Sus scrofa Protein lin-7 homolog (LIN7B)

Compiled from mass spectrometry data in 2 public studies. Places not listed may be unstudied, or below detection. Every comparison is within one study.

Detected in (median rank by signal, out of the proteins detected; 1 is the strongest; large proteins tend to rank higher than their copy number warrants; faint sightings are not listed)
• pancreas: rank 2300 of 6900 (1 study)
• cerebral cortex: rank 2600 of 4600 (1 study)
• caudate nucleus: rank 3300 of 5100 (1 study)